Title: Human capillary blood plasma from finger-prick samples

Healthy adult volunteers gave a few microlitres of blood by finger prick. The blood was diluted in buffer and spun to separate plasma from red cells. The plasma served as the reference for comparison with dermal interstitial fluid.

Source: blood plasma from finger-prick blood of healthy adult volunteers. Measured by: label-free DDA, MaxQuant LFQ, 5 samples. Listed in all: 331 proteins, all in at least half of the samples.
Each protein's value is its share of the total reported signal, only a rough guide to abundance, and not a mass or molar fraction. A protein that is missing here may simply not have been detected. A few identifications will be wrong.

ALB: 200000 ppm; APOA1: 70000 ppm; IGLC2: 59000 ppm; Immunoglobulin kappa light chain (P0DOX7): 55000 ppm; Immunoglobulin gamma-1 heavy chain (P0DOX5): 37000 ppm, detected in 3 of 5; IGKC: 37000 ppm; HP: 35000 ppm; IGHA1: 33000 ppm; IGHG2: 33000 ppm; FGB: 31000 ppm; FGA: 28000 ppm; IGHG1: 18000 ppm, detected in 4 of 5; SERPINA1: 14000 ppm; TF: 14000 ppm; IGHG3: 13000 ppm; A2M: 13000 ppm; HPX: 9700 ppm; APOC3: 9000 ppm; IGHM: 8200 ppm; ORM1: 8000 ppm; C3: 5900 ppm; APOH: 5000 ppm; AHSG: 4500 ppm; TTR: 4300 ppm; GC: 3600 ppm; IGLL5/IGLC1: 3200 ppm; A1BG: 2900 ppm; FGG: 2800 ppm; SERPING1: 2700 ppm; APOA2: 2600 ppm.
APOA4: 2600 ppm; APOC1: 2600 ppm; APOD: 2500 ppm; CP: 2500 ppm; Immunoglobulin alpha-2 heavy chain (P0DOX2): 2400 ppm, detected in 4 of 5; AZGP1: 2300 ppm; ORM2: 2300 ppm; IGKV2D-28/IGKV2-28/IGKV2D-40/…: 2300 ppm, detected in 4 of 5; IGKV3-20: 2100 ppm; IGLV1-47: 2100 ppm; CLU: 2000 ppm; PLG: 2000 ppm; CFB: 1900 ppm; APOE: 1900 ppm; APOB: 1800 ppm; CFH: 1800 ppm; IGLV3-21: 1800 ppm, detected in 4 of 5; AMBP: 1700 ppm; SERPINC1: 1600 ppm; IGHG4: 1600 ppm; JCHAIN: 1500 ppm; ITIH4: 1500 ppm; F2: 1500 ppm; IGKV3-15: 1500 ppm; VTN: 1300 ppm; FN1: 1300 ppm; ITIH2: 1300 ppm; SERPINA3: 1200 ppm; AGT: 1200 ppm; ACTB: 1100 ppm.
C4A: 1100 ppm, detected in 4 of 5; IGKV3-11/IGKV3D-11: 1000 ppm; C4BPA: 1000 ppm; KNG1: 930 ppm; C4B: 880 ppm; APOC2: 800 ppm; H2BC13/H2BC14/H2BC15/…: 770 ppm; H4C1: 690 ppm; ACTG2/ACTA2: 670 ppm, detected in 3 of 5; IGHA2: 670 ppm, detected in 4 of 5; CA1: 670 ppm; EEF1A1/EEF1A1P5/EEF1A2: 660 ppm; APOL1: 660 ppm; LRG1: 630 ppm; IGLC3: 610 ppm, detected in 4 of 5; ITIH1: 560 ppm; IGKV2-30: 520 ppm; C1QC: 510 ppm; SAA4: 510 ppm; AFM: 510 ppm; PGLYRP2: 490 ppm; HRG: 470 ppm; CD5L: 460 ppm; H2AC14/H2AC12/H2AJ/…: 440 ppm; IGKV2-24/IGKV2D-24: 420 ppm, detected in 4 of 5; TMSB4X: 400 ppm; SERPINF2: 380 ppm; PON1: 380 ppm; GSN: 380 ppm; IGKV4-1: 370 ppm.
APOM: 350 ppm; C1S: 340 ppm; CFI: 330 ppm; RBP4: 310 ppm; IGKV1-33/IGKV1D-33: 300 ppm; IGHV3-72: 290 ppm; C6: 290 ppm; IGHV6-1: 290 ppm, detected in 4 of 5; IGLV1-51: 280 ppm, detected in 4 of 5; ECM1: 280 ppm; C1R: 280 ppm; IGKV1-17: 250 ppm, detected in 4 of 5; C1QB: 240 ppm, detected in 4 of 5; CFHR1: 230 ppm; IGHV3-43D/IGHV3-9: 230 ppm, detected in 4 of 5; SOD1: 230 ppm; IGHV3-74: 220 ppm, detected in 4 of 5; C9: 220 ppm; PPBP: 210 ppm; CFP: 210 ppm; C2: 200 ppm; C4BPB: 200 ppm; IGFBP3: 200 ppm; SERPINF1: 190 ppm; HPR: 190 ppm; IGHV3-15: 190 ppm; GAPDH: 180 ppm; GPX3: 170 ppm; SAA1: 170 ppm; IGHV3-7/IGHV3-48/IGHV3-11/…: 170 ppm.
C8G: 170 ppm; PRDX2: 170 ppm; LPA: 170 ppm, detected in 4 of 5; C8A: 160 ppm; CAT: 160 ppm; APCS: 160 ppm; ITIH3: 150 ppm; F12: 150 ppm; C7: 150 ppm; PROS1: 150 ppm; IGKV1-5: 140 ppm, detected in 3 of 5; COL1A1: 140 ppm; PF4: 140 ppm; CPN2: 130 ppm; SERPINA4: 130 ppm; IGLV2-18: 130 ppm; C8B: 130 ppm; SERPINA6: 120 ppm; ATRN: 120 ppm; IGLV8-61: 120 ppm, detected in 3 of 5; GPLD1: 110 ppm; KLKB1: 110 ppm; IGLV3-10: 110 ppm, detected in 4 of 5; IGHV4-34/IGHV4-59/IGHV4-38-2/…: 110 ppm, detected in 3 of 5; C1RL: 110 ppm; ACTC1/ACTA1: 110 ppm, detected in 3 of 5; SELENOP: 110 ppm; IGFALS: 110 ppm; IGKV1D-12/IGKV1-12: 100 ppm, detected in 4 of 5; LUM: 100 ppm.
C1QA: 100 ppm, detected in 4 of 5; ANXA2/ANXA2P2: 100 ppm, detected in 4 of 5; IGKV1-16: 97 ppm; TPM4/TPM2: 96 ppm; IGKV1D-39/IGKV1-39: 95 ppm; IGHV5-51/IGHV5-10-1: 89 ppm, detected in 4 of 5; THBS1: 89 ppm; UBA52/RPS27A/UBB/…: 89 ppm; C5: 89 ppm; IGHV1-18: 87 ppm, detected in 4 of 5; F13B: 87 ppm, detected in 4 of 5; IGKV1-8/IGKV1-9: 86 ppm; IGLV3-25: 84 ppm; SERPIND1: 83 ppm; CA2: 81 ppm; S100A9: 79 ppm; FCN3: 76 ppm, detected in 4 of 5; KRT1: 74 ppm; CPB2: 74 ppm; COL1A2: 74 ppm; HBG2: 73 ppm, detected in 4 of 5; PTPN11: 72 ppm, detected in 3 of 5; IGHV1-69/IGHV1-69D: 69 ppm, detected in 3 of 5; HSP90AA1: 67 ppm; Immunoglobulin mu heavy chain (P0DOX6): 67 ppm; ALDOA: 66 ppm; HABP2: 64 ppm, detected in 3 of 5; IGLV2-11: 63 ppm, detected in 4 of 5; IGHV3-64D: 61 ppm, detected in 4 of 5; SPAG17: 60 ppm.
FBLN1: 59 ppm; CD44: 59 ppm, detected in 4 of 5; HGFAC: 57 ppm, detected in 4 of 5; APOF: 57 ppm, detected in 3 of 5; PGK1: 56 ppm; PPIA: 56 ppm; IGHV3-49: 55 ppm, detected in 4 of 5; IGLV3-27: 54 ppm, detected in 3 of 5; IGKV1-27: 54 ppm, detected in 3 of 5; TUBA1B: 53 ppm; HSPB1: 52 ppm; LGALS3BP: 52 ppm, detected in 4 of 5; FLNA: 52 ppm; HNRNPA2B1: 51 ppm; CALM3/CALM2/CALM1: 51 ppm; VWF: 51 ppm, detected in 4 of 5; IGLV3-9: 50 ppm, detected in 4 of 5; CALML5: 49 ppm; MASP1: 47 ppm, detected in 3 of 5; PFN1: 45 ppm; FETUB: 45 ppm, detected in 3 of 5; BTD: 44 ppm, detected in 4 of 5; VIM: 43 ppm, detected in 4 of 5; S100A8: 43 ppm; BCHE: 43 ppm; CST3: 42 ppm; PRDX1: 42 ppm; CPN1: 41 ppm; IGKV1D-16: 41 ppm, detected in 3 of 5; DCHS2: 41 ppm, detected in 3 of 5.
B2M: 41 ppm, detected in 3 of 5; SERPINA7: 40 ppm, detected in 4 of 5; IGLL1: 39 ppm, detected in 4 of 5; PROC: 39 ppm, detected in 4 of 5; CFL1: 37 ppm; TUBB4B/TUBB4A: 37 ppm; QSOX1: 37 ppm; CLEC3B: 36 ppm; SELL: 36 ppm; TALDO1: 34 ppm, detected in 4 of 5; BPGM: 34 ppm, detected in 3 of 5; PTGDS: 33 ppm; S100A4: 33 ppm, detected in 4 of 5; LCAT: 33 ppm, detected in 3 of 5; DES: 33 ppm; CNDP1: 32 ppm; IGKV6D-21: 31 ppm, detected in 4 of 5; TAGLN: 30 ppm, detected in 4 of 5; BLVRB: 29 ppm; HSPD1: 29 ppm, detected in 4 of 5; HNRNPK: 28 ppm, detected in 4 of 5; HSPA5: 28 ppm, detected in 4 of 5; PRDX6: 28 ppm; FABP5: 27 ppm, detected in 4 of 5; DEFA3/DEFA1: 27 ppm; MST1/MST1L: 27 ppm, detected in 3 of 5; LGALS1: 26 ppm; H1-2: 26 ppm, detected in 3 of 5; HSP90AB1: 25 ppm, detected in 3 of 5; PGAM1: 25 ppm, detected in 4 of 5.
HSPA6/HSPA7: 24 ppm, detected in 4 of 5; IGLV3-16: 24 ppm, detected in 3 of 5; CFD: 23 ppm; IGLV6-57: 22 ppm, detected in 3 of 5; YWHAZ: 22 ppm; COMP: 22 ppm, detected in 4 of 5; COL6A3: 21 ppm; F5: 21 ppm, detected in 3 of 5; SELENBP1: 21 ppm; CD14: 21 ppm, detected in 4 of 5; H2AZ2/H2AZ1: 21 ppm, detected in 4 of 5; CCT2: 21 ppm, detected in 3 of 5; ENO1: 20 ppm; IGHV3-13: 20 ppm; ANG: 20 ppm, detected in 4 of 5; IGKV6-21: 20 ppm, detected in 3 of 5; IGHV1-8: 20 ppm, detected in 3 of 5; CPB1: 19 ppm, detected in 4 of 5; MYH9: 18 ppm; BASP1: 18 ppm; RPLP2: 18 ppm, detected in 3 of 5; EFEMP1: 18 ppm, detected in 4 of 5; PTMA: 17 ppm; CSTB: 16 ppm, detected in 3 of 5; HSPA8: 16 ppm; IGHV2-26: 16 ppm, detected in 4 of 5; PKM: 15 ppm; HSP90B1: 15 ppm, detected in 3 of 5; H1-4/H1-3: 15 ppm, detected in 3 of 5; MDH2: 15 ppm, detected in 3 of 5.
CKB: 14 ppm, detected in 3 of 5; KRT10: 14 ppm, detected in 4 of 5; PPIB: 14 ppm, detected in 3 of 5; AHSP: 14 ppm, detected in 3 of 5; IGFBP6: 14 ppm, detected in 3 of 5; HNRNPD/HNRNPDL: 14 ppm, detected in 4 of 5; F11: 14 ppm, detected in 3 of 5; ATP5F1B: 13 ppm, detected in 3 of 5; IGF2: 13 ppm, detected in 3 of 5; EIF5A: 13 ppm, detected in 3 of 5; F13A1: 13 ppm, detected in 4 of 5; APMAP: 13 ppm, detected in 3 of 5; HSPA1B/HSPA1A: 13 ppm; CFHR2: 13 ppm, detected in 3 of 5; IGFBP4: 13 ppm, detected in 4 of 5; LGALS7: 12 ppm; AHNAK: 12 ppm, detected in 3 of 5; SHBG: 12 ppm, detected in 3 of 5; PEBP1: 12 ppm, detected in 4 of 5; GSTP1: 11 ppm; F9: 11 ppm, detected in 3 of 5; EEF2: 11 ppm; PARK7: 11 ppm, detected in 4 of 5; LDHA: 11 ppm; TPI1: 10 ppm; TKT: 10 ppm; ALAD: 10 ppm, detected in 4 of 5; ICAM2: 9.9 ppm, detected in 3 of 5; WDR1: 9.8 ppm, detected in 4 of 5; FAS: 9.8 ppm, detected in 3 of 5.
TPM3: 9.8 ppm, detected in 3 of 5; MSN: 9.5 ppm, detected in 4 of 5; MDH1: 9.5 ppm, detected in 4 of 5; IGHV3-38: 8.9 ppm, detected in 3 of 5; HINT1: 8.7 ppm; TGFBI: 7.9 ppm, detected in 3 of 5; CD163: 7.9 ppm, detected in 3 of 5; UBA1: 7.6 ppm; DDT/DDTL: 7.3 ppm, detected in 3 of 5; KPNB1: 7.3 ppm, detected in 3 of 5; RNH1: 7 ppm; TLN1: 6.6 ppm, detected in 3 of 5; PI16: 6.3 ppm, detected in 3 of 5; LDHB: 6.2 ppm, detected in 4 of 5; ACTN4: 6.1 ppm, detected in 4 of 5; CLIC1: 6.1 ppm; RAN: 5.8 ppm, detected in 4 of 5; STIP1: 5.8 ppm, detected in 4 of 5; TAGLN2: 5.7 ppm, detected in 4 of 5; LCP1: 5.7 ppm; VASN: 5.7 ppm, detected in 3 of 5; TFRC: 5.5 ppm, detected in 3 of 5; P4HB: 5.3 ppm, detected in 3 of 5; S100A6: 5.1 ppm; ALDH1A1: 4.9 ppm, detected in 4 of 5; AHCY: 4.4 ppm, detected in 3 of 5; SH3BGRL: 4 ppm, detected in 3 of 5; ARG1: 3.8 ppm, detected in 3 of 5; HBG1: 3.3 ppm, detected in 3 of 5; DMKN: 1.3 ppm, detected in 3 of 5.
SFN: 0.96 ppm, detected in 3 of 5.

Albumin, immunoglobulins, apolipoprotein A-I, haptoglobin and fibrinogen chains lead, as expected for plasma rather than serum.